**aspS (Aspartate--tRNA(Asp/Asn) ligase), Methanococcus maripaludis [Q6LWU0]**

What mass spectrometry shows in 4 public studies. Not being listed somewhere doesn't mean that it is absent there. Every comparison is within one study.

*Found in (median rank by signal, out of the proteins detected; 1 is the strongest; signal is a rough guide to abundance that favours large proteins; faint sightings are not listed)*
cultured cells | no. 180 of 710 (4 studies, 80 to 190)
cultured cells (Methanococcus maripaludis with Desulfovibrio vulgaris) | no. 860 of 3000 (1 study)

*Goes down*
HR2 coculture sample 1000 vs ancestral coculture — syntrophic coculture of Methanococcus maripaludis and Desulfovibrio vulgaris — 2-fold (n=5)